Title: ACA5 (Calcium-transporting ATPase 5, plasma membrane-type) in Oryza sativa

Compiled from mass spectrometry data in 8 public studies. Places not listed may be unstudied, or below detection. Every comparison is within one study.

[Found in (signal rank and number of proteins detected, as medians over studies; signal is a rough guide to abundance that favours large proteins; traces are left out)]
- shoot (Oryza sativa with Rhizoctonia solani)  #1500 of 4300 (1 study)
- shoot  #1600 of 4300 (1 study)
- leaf  #2700 of 6800 (6 studies, 930 to 5100)
- seed  #3000 of 6000 (1 study)

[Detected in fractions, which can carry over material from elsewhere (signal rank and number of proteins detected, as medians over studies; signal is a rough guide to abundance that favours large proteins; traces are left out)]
- leaf, plasma membrane  #74 of 2000 (1 study)
- leaf sheath, plasma membrane  #230 of 1900 (1 study)
- shoot, extracellular vesicles  #660 of 3900 (1 study)
- shoot, extracellular vesicles (Oryza sativa with Rhizoctonia solani)  #780 of 3300 (1 study)

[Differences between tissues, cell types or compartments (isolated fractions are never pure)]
- Oryza sativa; seed vs leaf: 1.7x higher (n=3)